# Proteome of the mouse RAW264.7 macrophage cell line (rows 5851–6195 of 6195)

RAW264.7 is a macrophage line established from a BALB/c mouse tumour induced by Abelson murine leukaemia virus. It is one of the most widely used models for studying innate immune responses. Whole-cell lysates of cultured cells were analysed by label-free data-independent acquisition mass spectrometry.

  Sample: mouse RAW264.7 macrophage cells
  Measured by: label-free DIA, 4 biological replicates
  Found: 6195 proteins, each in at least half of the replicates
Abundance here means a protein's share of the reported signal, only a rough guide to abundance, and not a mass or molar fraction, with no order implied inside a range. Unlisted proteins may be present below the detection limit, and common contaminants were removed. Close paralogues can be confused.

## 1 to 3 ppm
  Abhd14b (Putative protein-lysine deacylase ABHD14B) [Q8VCR7]
  Acp5 (Tartrate-resistant acid phosphatase type 5) [Q05117]
  Adck5 (Uncharacterized aarF domain-containing protein kinase 5) [Q80V03]
  Agtpbp1 (Cytosolic carboxypeptidase 1) [Q641K1]
  Akna (Microtubule organization protein AKNA) [Q80VW7]
  Akt2 (RAC-beta serine/threonine-protein kinase) [Q60823]
  Alkbh8 (tRNA (carboxymethyluridine(34)-5-O)-methyltransferase ALKBH8) [Q80Y20]
  Ammecr1l/Ammecr1 (AMMECR1-like protein) [Q8JZZ6]
  Angel2 (Protein angel homolog 2) [Q8K1C0]
  Ap5m1 (AP-5 complex subunit mu-1) [Q8BJ63]
  Arid4b (AT-rich interactive domain-containing protein 4B) [A2CG63]
  Bend3 (BEN domain-containing protein 3) [Q6PAL0]
  Bst1 (ADP-ribosyl cyclase/cyclic ADP-ribose hydrolase 2) [Q64277]
  Cbx2 (Chromobox protein homolog 2) [P30658]
  Ccdc85c (Coiled-coil domain-containing protein 85C) [E9Q6B2]
  Ccne1 (G1/S-specific cyclin-E1) [Q61457]
  Cdc26 (Anaphase-promoting complex subunit CDC26) [Q99JP4]
  Cdk8 (Cyclin-dependent kinase 8) [Q8R3L8]
  Cenpe (Centromere-associated protein E) [Q6RT24]
  Cenpp (Centromere protein P) [Q9CZ92]
  Chml (Rab proteins geranylgeranyltransferase component A 2) [Q9QZD5]
  Cit (Citron Rho-interacting kinase) [P49025]
  Clcn4/Clcn5 (H(+)/Cl(-) exchange transporter 4) [Q61418]
  Clcn6 (H(+)/Cl(-) exchange transporter 6) [O35454]
  Cntln (Centlein) [A2AM05]
  Coa8 (Cytochrome c oxidase assembly factor 8) [Q9CQW7]
  D3Ertd751e (UPF0462 protein C4orf33 homolog) [Q8BGN2]
  Ddb2 (DNA damage-binding protein 2) [Q99J79]
  Dffb (DNA fragmentation factor subunit beta) [O54788]
  Dhx57 (Putative ATP-dependent RNA helicase DHX57) [Q6P5D3]
  Dip2a (Disco-interacting protein 2 homolog A) [Q8BWT5]
  Dtx2 (Probable E3 ubiquitin-protein ligase DTX2) [Q8R3P2]
  Dusp19 (Dual specificity protein phosphatase 19) [Q8K4T5]
  Dxo (Decapping and exoribonuclease protein) [O70348]
  Epn2 (Epsin-2) [Q8CHU3]
  Ercc6 (DNA excision repair protein ERCC-6) [F8VPZ5]
  Fbrs (Probable fibrosin-1) [Q8R089]
  Fbxl6 (F-box/LRR-repeat protein 6) [Q9QXW0]
  Fbxo21 (F-box only protein 21) [Q8VDH1]
  Fer (Tyrosine-protein kinase Fer) [P70451]
  Fhip1b (FHF complex subunit HOOK-interacting protein 1B) [Q3U2I3]
  Fmnl3 (Formin-like protein 3) [Q6ZPF4]
  Fos (Protein c-Fos) [P01101]
  Fry (Protein furry homolog) [E9Q8I9]
  Gabpb1 (GA-binding protein subunit beta-1) [Q00420]
  Galnt4 (Polypeptide N-acetylgalactosaminyltransferase 4) [O08832]
  Galnt6 (Polypeptide N-acetylgalactosaminyltransferase 6) [Q8C7U7]
  Gtf2h1 (General transcription factor IIH subunit 1) [Q9DBA9]
  Gzf1 (GDNF-inducible zinc finger protein 1) [Q4VBD9]
  H2-T23 (H-2 class I histocompatibility antigen, D-37 alpha chain) [P06339]
  Hps3 (BLOC-2 complex member HPS3) [Q91VB4]
  Ikzf5 (Zinc finger protein Pegasus) [Q8BU00]
  Iqce (IQ domain-containing protein E) [Q6PCQ0]
  Jarid2 (Protein Jumonji) [Q62315]
  Kyat1 (Kynurenine--oxoglutarate transaminase 1) [Q8BTY1]
  Lrrc42 (Leucine-rich repeat-containing protein 42) [Q8R2U7]
  Ly96 (Lymphocyte antigen 96) [Q9JHF9]
  Mast3 (Microtubule-associated serine/threonine-protein kinase 3) [Q3U214]
  Mblac2 (Acyl-coenzyme A thioesterase MBLAC2) [Q8BL86]
  Med26 (Mediator of RNA polymerase II transcription subunit 26) [Q7TN02]
  Med31 (Mediator of RNA polymerase II transcription subunit 31) [Q9CXU1]
  Mocs1 (Molybdenum cofactor biosynthesis protein 1) [Q5RKZ7]
  Mon1b (Vacuolar fusion protein MON1 homolog B) [Q8BMQ8]
  Msl1 (Male-specific lethal 1 homolog) [Q6PDM1]
  Mterf3 (Transcription termination factor 3, mitochondrial) [Q8R3J4]
  Mtfmt (Methionyl-tRNA formyltransferase, mitochondrial) [Q9D799]
  Mtfp1 (Mitochondrial fission process protein 1) [Q9CRB8]
  Myh14/Myh9 (Myosin-14) [Q6URW6]
  Ngly1 (Peptide-N(4)-(N-acetyl-beta-glucosaminyl)asparagine amidase) [Q9JI78]
  Nin (Ninein) [Q61043]
  Ormdl2 (ORM1-like protein 2) [Q9CQZ0]
  Pagr1a (PAXIP1-associated glutamate-rich protein 1A) [Q99L02]
  Pdss1 (All trans-polyprenyl-diphosphate synthase PDSS1) [Q33DR2]
  Per1 (Period circadian protein homolog 1) [O35973]
  Phf20 (PHD finger protein 20) [Q8BLG0]
  Pik3cb (Phosphatidylinositol 4,5-bisphosphate 3-kinase catalytic subunit beta isoform) [Q8BTI9]
  Pnpla2 (Patatin-like phospholipase domain-containing protein 2) [Q8BJ56]
  Pole2 (DNA polymerase epsilon subunit 2) [O54956]
  Poli (DNA polymerase iota) [Q6R3M4]
  Ppp1r13b (Apoptosis-stimulating of p53 protein 1) [Q62415]
  Prr11 (Proline-rich protein 11) [Q8BHE0]
  Ptdss1 (Phosphatidylserine synthase 1) [Q99LH2]
  Pttg1ip (Pituitary tumor-transforming gene 1 protein-interacting protein) [Q8R143]
  Pyroxd1 (Pyridine nucleotide-disulfide oxidoreductase domain-containing protein 1) [Q3TMV7]
  Q91WE4 (UPF0729 protein C18orf32 homolog)
  R3hcc1 (R3H and coiled-coil domain-containing protein 1) [Q8BSI6]
  Rab20 (Ras-related protein Rab-20) [P35295]
  Rad1 (Cell cycle checkpoint protein RAD1) [Q9QWZ1]
  Rad9a (Cell cycle checkpoint control protein RAD9A) [Q9Z0F6]
  Ralgapa1 (Ral GTPase-activating protein subunit alpha-1) [Q6GYP7]
  Rest (RE1-silencing transcription factor) [Q8VIG1]
  Rexo1 (RNA exonuclease 1 homolog) [Q7TT28]
  Rgl3 (Ral guanine nucleotide dissociation stimulator-like 3) [Q3UYI5]
  Ripor1 (Rho family-interacting cell polarization regulator 1) [Q68FE6]
  Rmdn2 (Regulator of microtubule dynamics protein 2) [Q8BSE0]
  Rusc2 (AP-4 complex accessory subunit RUSC2) [Q80U22]
  Rwdd2b (RWD domain-containing protein 2B) [Q99M03]
  Satb2 (DNA-binding protein SATB2) [Q8VI24]
  Sbno2 (Protein strawberry notch homolog 2) [Q7TNB8]
  Slc25a15 (Mitochondrial ornithine transporter 1) [Q9WVD5]
  Slc8a1 (Sodium/calcium exchanger 1) [P70414]
  Slc9a8 (Sodium/hydrogen exchanger 8) [Q8R4D1]
  Snx11 (Sorting nexin-11) [Q91WL6]
  Spag5 (Sperm-associated antigen 5) [Q7TME2]
  Spire1 (Protein spire homolog 1) [Q52KF3]
  Spred2 (Sprouty-related, EVH1 domain-containing protein 2) [Q924S7]
  Srek1ip1 (Protein SREK1IP1) [Q4V9W2]
  St7 (Suppressor of tumorigenicity 7 protein) [Q99M96]
  Stk17b (Serine/threonine-protein kinase 17B) [Q8BG48]
  Susd3 (Sushi domain-containing protein 3) [Q9D176]
  Tal1 (T-cell acute lymphocytic leukemia protein 1 homolog) [P22091]
  Tec (Tyrosine-protein kinase Tec) [P24604]
  Tmem161a (Transmembrane protein 161A) [Q8VCA6]
  Tpgs1 (Tubulin polyglutamylase complex subunit 1) [Q99MS8]
  Tti1 (TELO2-interacting protein 1 homolog) [Q91V83]
  Ube2j2 (Ubiquitin-conjugating enzyme E2 J2) [Q6P073]
  Usp33 (Ubiquitin carboxyl-terminal hydrolase 33) [Q8R5K2]
  Wdr54 (WD repeat-containing protein 54) [Q9R0D8]
  Yif1a (Protein YIF1A) [Q91XB7]
  Zcchc2 (Zinc finger CCHC domain-containing protein 2) [Q69ZB8]
  Zcchc7 (Zinc finger CCHC domain-containing protein 7) [B1AX39]
  Zfyve1 (Zinc finger FYVE domain-containing protein 1) [Q810J8]
  Zfyve21 (Zinc finger FYVE domain-containing protein 21) [Q8VCM3]
  Znf263 (Zinc finger protein 263) [Q8CF60]
  Znf428 (Zinc finger protein 428) [Q8C1M2]
  Znf652 (Zinc finger protein 652) [Q5DU09]
  Zyg11b (Protein zyg-11 homolog B) [Q3UFS0]

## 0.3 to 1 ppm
  Acot11 (Acyl-coenzyme A thioesterase 11) [Q8VHQ9]
  Actr3b (Actin-related protein 3B) [Q641P0]
  Aggf1 (Angiogenic factor with G patch and FHA domains 1) [Q7TN31]
  Alkbh1 (Nucleic acid dioxygenase ALKBH1) [P0CB42]
  Alkbh4 (Alpha-ketoglutarate-dependent dioxygenase alkB homolog 4) [Q9D8F1]
  Als2cl (ALS2 C-terminal-like protein) [Q60I26]
  Ankrd11 (Ankyrin repeat domain-containing protein 11) [E9Q4F7]
  Ap4s1 (AP-4 complex subunit sigma-1) [Q9WVL1]
  Aph1a (Gamma-secretase subunit APH-1A) [Q8BVF7]
  Arf2 (ADP-ribosylation factor 2) [Q8BSL7]
  Arhgef40 (Rho guanine nucleotide exchange factor 40) [Q3UPH7]
  Atg4a (Cysteine protease ATG4A) [Q8C9S8]
  Bag4 (BAG family molecular chaperone regulator 4) [Q8CI61]
  Bard1 (BRCA1-associated RING domain protein 1) [O70445]
  Blm (RecQ-like DNA helicase BLM) [O88700]
  Bltp1 (Bridge-like lipid transfer protein family member 1) [A2AAE1]
  Bora (Protein aurora borealis) [Q8BS90]
  Brf1 (Transcription factor IIIB 90 kDa subunit) [Q8CFK2]
  C1galt1 (Glycoprotein-N-acetylgalactosamine 3-beta-galactosyltransferase 1) [Q9JJ06]
  Ccnl1 (Cyclin-L1) [Q52KE7]
  Cd82 (CD82 antigen) [P40237]
  Cdc45 (Cell division control protein 45 homolog) [Q9Z1X9]
  Cebpa (CCAAT/enhancer-binding protein alpha) [P53566]
  Cemip2 (Cell surface hyaluronidase) [Q5FWI3]
  Cenpu (Centromere protein U) [Q8C4M7]
  Cfh (Complement factor H) [P06909]
  Ckap2l (Cytoskeleton-associated protein 2-like) [Q7TS74]
  Clspn (Claspin) [Q80YR7]
  Cmtr2 (Cap-specific mRNA (nucleoside-2'-O-)-methyltransferase 2) [Q8BWQ4]
  Cry2 (Cryptochrome-2) [Q9R194]
  Csnk1e (Casein kinase I isoform epsilon) [Q9JMK2]
  Ctnnb1 (Catenin beta-1) [Q02248]
  Dcaf6 (DDB1- and CUL4-associated factor 6) [Q9DC22]
  Ddx59 (Probable ATP-dependent RNA helicase DDX59) [Q9DBN9]
  Dhdds (Dehydrodolichyl diphosphate synthase complex subunit Dhdds) [Q99KU1]
  Dhx40 (Probable ATP-dependent RNA helicase DHX40) [Q6PE54]
  Dnajc5 (DnaJ homolog subfamily C member 5) [P60904]
  Dock4 (Dedicator of cytokinesis protein 4) [P59764]
  Dpagt1 (UDP-N-acetylglucosamine--dolichyl-phosphate N-acetylglucosaminephosphotransferase) [P42867]
  Dus4l (tRNA-dihydrouridine(20a/20b) synthase [NAD(P)+]-like) [Q32M08]
  Dym (Dymeclin) [Q8CHY3]
  Efr3b (Protein EFR3 homolog B) [Q6ZQ18]
  Emsy (BRCA2-interacting transcriptional repressor EMSY) [Q8BMB0]
  Entpd6 (Ectonucleoside triphosphate diphosphohydrolase 6) [Q3U0P5]
  Epb41l5 (Band 4.1-like protein 5) [Q8BGS1]
  Extl3 (Exostosin-like 3) [Q9WVL6]
  Fancd2 (Fanconi anemia group D2 protein homolog) [Q80V62]
  Farp2 (FERM, ARHGEF and pleckstrin domain-containing protein 2) [Q91VS8]
  Fas (Tumor necrosis factor receptor superfamily member 6) [P25446]
  Fastkd1 (FAST kinase domain-containing protein 1, mitochondrial) [Q6DI86]
  Fchsd1 (F-BAR and double SH3 domains protein 1) [Q6PFY1]
  Fchsd2 (F-BAR and double SH3 domains protein 2) [Q3USJ8]
  Foxp4 (Forkhead box protein P4) [Q9DBY0]
  Furin (Furin) [P23188]
  Gen1 (Flap endonuclease GEN homolog 1) [Q8BMI4]
  Gins2 (DNA replication complex GINS protein PSF2) [Q9D600]
  Gmnn (Geminin) [O88513]
  Gpam (Glycerol-3-phosphate acyltransferase 1, mitochondrial) [Q61586]
  Gstcd (Glutathione S-transferase C-terminal domain-containing protein) [Q5RL51]
  Hacl1 (2-hydroxyacyl-CoA lyase 1) [Q9QXE0]
  Hdac3 (Histone deacetylase 3) [O88895]
  Hmbox1 (Homeobox-containing protein 1) [Q8BJA3]
  Il18 (Interleukin-18) [P70380]
  Inpp4a (Inositol polyphosphate-4-phosphatase type I A) [Q9EPW0]
  Ip6k1 (Inositol hexakisphosphate kinase 1) [Q6PD10]
  Jade1 (Protein Jade-1) [Q6ZPI0]
  Jmjd7 (Bifunctional peptidase and (3S)-lysyl hydroxylase Jmjd7) [P0C872]
  Katnbl1 (KATNB1-like protein 1) [Q9CWJ3]
  Kctd10 (BTB/POZ domain-containing adapter for CUL3-mediated RhoA degradation protein 3) [Q922M3]
  Kctd9 (BTB/POZ domain-containing protein KCTD9) [Q80UN1]
  Kdm2b (Lysine-specific demethylase 2B) [Q6P1G2]
  Klhl11 (Kelch-like protein 11) [Q8CE33]
  Kmt5a (N-lysine methyltransferase KMT5A) [Q2YDW7]
  Krit1 (Krev interaction trapped protein 1) [Q6S5J6]
  L3mbtl3 (Lethal(3)malignant brain tumor-like protein 3) [Q8BLB7]
  Lhpp (Phospholysine phosphohistidine inorganic pyrophosphate phosphatase) [Q9D7I5]
  Lin9 (Protein lin-9 homolog) [Q8C735]
  Magi1 (Membrane-associated guanylate kinase, WW and PDZ domain-containing protein 1) [Q6RHR9]
  Map4k2 (Mitogen-activated protein kinase kinase kinase kinase 2) [Q61161]
  Mapk8ip3 (C-Jun-amino-terminal kinase-interacting protein 3) [Q9ESN9]
  Mau2 (MAU2 chromatid cohesion factor homolog) [Q9D2X5]
  Mbnl1 (Muscleblind-like protein 1) [Q9JKP5]
  Metrnl (Meteorin-like protein) [Q8VE43]
  Mettl6 (tRNA N(3)-cytidine methyltransferase METTL6) [Q8BVH9]
  Mgat4a (Alpha-1,3-mannosyl-glycoprotein 4-beta-N-acetylglucosaminyltransferase A) [Q812G0]
  Mlxip (MLX-interacting protein) [Q2VPU4]
  Mms22l (Protein MMS22-like) [B1AUR6]
  Mon1a (Vacuolar fusion protein MON1 homolog A) [Q6PDG8]
  Mrm1 (rRNA methyltransferase 1, mitochondrial) [Q99J25]
  Mtmr10 (Myotubularin-related protein 10) [Q7TPM9]
  N4bp2l2 (NEDD4-binding protein 2-like 2) [Q8JZS6]
  Nfil3 (Nuclear factor interleukin-3-regulated protein) [O08750]
  Nfix (Nuclear factor 1 X-type) [P70257]
  Nfkbie (NF-kappa-B inhibitor epsilon) [O54910]
  Nthl1 (Endonuclease III-like protein 1) [O35980]
  Nudt12 (NAD-capped RNA hydrolase NUDT12) [Q9DCN1]
  Nudt8 (Mitochondrial coenzyme A diphosphatase NUDT8) [Q9CR24]
  Nuf2 (Kinetochore protein Nuf2) [Q99P69]
  Oasl2 (2'-5'-oligoadenylate synthase-like protein 2) [Q9Z2F2]
  Olfm1 (Noelin) [O88998]
  Pard6b (Partitioning defective 6 homolog beta) [Q9JK83]
  Pbx3 (Pre-B-cell leukemia transcription factor 3) [O35317]
  Pi4k2b (Phosphatidylinositol 4-kinase type 2-beta) [Q8CBQ5]
  Pimreg (Protein PIMREG) [Q8BFY7]
  Pip5k1b (Phosphatidylinositol 4-phosphate 5-kinase type-1 beta) [P70181]
  Pja1 (E3 ubiquitin-protein ligase Praja-1) [O55176]
  Plekhb2 (Pleckstrin homology domain-containing family B member 2) [Q9QZC7]
  Plekhg5 (Pleckstrin homology domain-containing family G member 5) [Q66T02]
  Pms2 (Mismatch repair endonuclease PMS2) [P54279]
  Ptgs1 (Prostaglandin G/H synthase 1) [P22437]
  Ptprs (Receptor-type tyrosine-protein phosphatase S) [B0V2N1]
  Rab23 (Ras-related protein Rab-23) [P35288]
  Rab27a (Ras-related protein Rab-27A) [Q9ERI2]
  Rab29 (Ras-related protein Rab-7L1) [Q91YQ1]
  Rassf5 (Ras association domain-containing protein 5) [Q5EBH1]
  Rbl2 (Retinoblastoma-like protein 2) [Q64700]
  Rcbtb2 (RCC1 and BTB domain-containing protein 2) [Q99LJ7]
  Rgs1 (Regulator of G-protein signaling 1) [Q9JL25]
  Ric1 (Guanine nucleotide exchange factor subunit RIC1) [Q69ZJ7]
  Rnf121 (E3 ubiquitin ligase Rnf121) [Q8R1Z9]
  Rnf8 (E3 ubiquitin-protein ligase RNF8) [Q8VC56]
  Rsrp1 (Arginine/serine-rich protein 1) [Q3UC65]
  Rubcn (Run domain Beclin-1-interacting and cysteine-rich domain-containing protein) [Q80U62]
  Samtor (S-adenosylmethionine sensor upstream of mTORC1) [Q8BXK4]
  Scap (Sterol regulatory element-binding protein cleavage-activating protein) [Q6GQT6]
  Scarf1 (Scavenger receptor class F member 1) [Q5ND28]
  Selenoh (Selenoprotein H) [Q3UQA7]
  Senp8 (Sentrin-specific protease 8) [Q9D2Z4]
  Setd1b (Histone-lysine N-methyltransferase SETD1B) [Q8CFT2]
  Setdb2 (Histone-lysine N-methyltransferase SETDB2) [Q8C267]
  Sgms1 (Phosphatidylcholine:ceramide cholinephosphotransferase 1) [Q8VCQ6]
  Sidt2 (SID1 transmembrane family member 2) [Q8CIF6]
  Sirt3 (NAD-dependent protein deacetylase sirtuin-3) [Q8R104]
  Slc2a3 (Solute carrier family 2, facilitated glucose transporter member 3) [P32037]
  Smox (Spermine oxidase) [Q99K82]
  Snx24 (Sorting nexin-24) [Q9CRB0]
  Sos1 (Son of sevenless homolog 1) [Q62245]
  St3gal5 (Lactosylceramide alpha-2,3-sialyltransferase) [O88829]
  St6gal1 (Beta-galactoside alpha-2,6-sialyltransferase 1) [Q64685]
  Stk16 (Serine/threonine-protein kinase 16) [O88697]
  Synj2 (Synaptojanin-2) [Q9D2G5]
  Szt2 (KICSTOR complex protein SZT2) [A2A9C3]
  Tada1 (Transcriptional adapter 1) [Q99LM9]
  Taf3 (Transcription initiation factor TFIID subunit 3) [Q5HZG4]
  Tcp11l1 (T-complex protein 11-like protein 1) [Q8BTG3]
  Tex2 (Testis-expressed protein 2) [Q6ZPJ0]
  Ticrr (Treslin) [Q8BQ33]
  Tifa (TRAF-interacting protein with FHA domain-containing protein A) [Q793I8]
  Tk2 (Thymidine kinase 2, mitochondrial) [Q9R088]
  Tle1/Tle4 (Transducin-like enhancer protein 1) [Q62440]
  Tm7sf3 (Transmembrane 7 superfamily member 3) [Q9CRG1]
  Tmbim6 (Bax inhibitor 1) [Q9D2C7]
  Tmem39b (Transmembrane protein 39B) [Q810L4]
  Tnfsf9 (Tumor necrosis factor ligand superfamily member 9) [P41274]
  Tpst1 (Protein-tyrosine sulfotransferase 1) [O70281]
  Trit1 (tRNA dimethylallyltransferase) [Q80UN9]
  Ttc21b (Tetratricopeptide repeat protein 21B) [Q0HA38]
  Twnk (Twinkle mtDNA helicase) [Q8CIW5]
  Txn2 (Thioredoxin, mitochondrial) [P97493]
  Txndc16 (Thioredoxin domain-containing protein 16) [Q7TN22]
  Ube2g1 (Ubiquitin-conjugating enzyme E2 G1) [P62254]
  Ucp2 (Dicarboxylate carrier UCP2) [P70406]
  Usp42 (Ubiquitin carboxyl-terminal hydrolase 42) [B2RQC2]
  Vps13b (Intermembrane lipid transfer protein VPS13B) [Q80TY5]
  Wee1 (Wee1-like protein kinase) [P47810]
  Xpr1 (Solute carrier family 53 member 1) [Q9Z0U0]
  Zbtb1 (Zinc finger and BTB domain-containing protein 1) [Q91VL9]
  Zdhhc3 (Palmitoyltransferase ZDHHC3) [Q8R173]
  Zfp62 (Zinc finger protein 62) [Q8C827]
  Zfp64 (Zinc finger protein 64) [Q99KE8]
  Zmym3 (Zinc finger MYM-type protein 3) [Q9JLM4]
  Znf280d (Zinc finger protein 280D) [Q68FE8]
  Znf318 (Zinc finger protein 318) [Q99PP2]
  Znf451 (E3 SUMO-protein ligase ZNF451) [Q8C0P7]
  Znf865 (Zinc finger protein 865) [Q3U3I9]
  Zranb3 (DNA annealing helicase and endonuclease ZRANB3) [Q6NZP1]
  Zzz3 (ZZ-type zinc finger-containing protein 3) [Q6KAQ7]

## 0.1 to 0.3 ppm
  Atn1 (Atrophin-1) [O35126]
  Ceacam1 (Cell adhesion molecule CEACAM1) [P31809]
  Cep135 (Centrosomal protein of 135 kDa) [Q6P5D4]
  Cep162 (Centrosomal protein of 162 kDa) [Q6ZQ06]
  Dtx3 (Probable E3 ubiquitin-protein ligase DTX3) [Q80V91]
  Epc2 (Enhancer of polycomb homolog 2) [Q8C0I4]
  Esrra (Steroid hormone receptor ERR1) [O08580]
  Fabp7 (Fatty acid-binding protein, brain) [P51880]
  Fam219b (Protein FAM219B) [Q14DQ1]
  Grm1 (Metabotropic glutamate receptor 1) [P97772]
  Hdac9 (Histone deacetylase 9) [Q99N13]
  Hrob (Homologous recombination OB-fold protein) [Q32P12]
  Ice1 (Little elongation complex subunit 1) [E9Q286]
  Itpripl2 (Inositol 1,4,5-trisphosphate receptor-interacting protein-like 2) [Q3UV16]
  Kcnk13 (Potassium channel subfamily K member 13) [Q8R1P5]
  Mllt10 (Protein AF-10) [O54826]
  Mt-Cyb (Cytochrome b) [P00158]
  Neurl4 (Neuralized-like protein 4) [Q5NCX5]
  Papolg (Poly(A) polymerase gamma) [Q6PCL9]
  Plxnd1 (Plexin-D1) [Q3UH93]
  Rad51b (DNA repair protein RAD51 homolog 2) [O35719]
  Rps6kb2 (Ribosomal protein S6 kinase beta-2) [Q9Z1M4]
  Rttn (Rotatin) [Q8R4Y8]
  Septin10 (Septin-10) [Q8C650]
  Sharpin (Sharpin) [Q91WA6]
  Smyd4 (Protein-lysine N-methyltransferase SMYD4) [Q8BTK5]
  Spc24 (Kinetochore protein Spc24) [Q9D083]
  Srd5a3 (Polyprenal reductase) [Q9WUP4]
  Stard9 (StAR-related lipid transfer protein 9) [Q80TF6]
  Taf1a (TATA box-binding protein-associated factor RNA polymerase I subunit A) [P97357]
  Taf5l (TAF5-like RNA polymerase II p300/CBP-associated factor-associated factor 65 kDa subunit 5L) [Q91WQ5]
  Taf7 (Transcription initiation factor TFIID subunit 7) [Q9R1C0]
  Tcp11l2 (T-complex protein 11-like protein 2) [Q8K1H7]
  Tmem219 (Insulin-like growth factor-binding protein 3 receptor) [Q9D123]
  Tpk1 (Thiamine pyrophosphokinase 1) [Q9R0M5]
  Traf7 (E3 ubiquitin-protein ligase TRAF7) [Q922B6]
  Tstd2 (Thiosulfate sulfurtransferase/rhodanese-like domain-containing protein 2) [Q3U269]
  Zfp292 (Zinc finger protein 292) [Q9Z2U2]

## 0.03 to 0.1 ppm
  Rbm43 (RNA-binding protein 43) [Q99J64]
  Resf1 (Retroelement silencing factor 1) [Q5DTW7]

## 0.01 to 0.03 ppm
  Ccndbp1 (Cyclin-D1-binding protein 1) [Q3TVC7]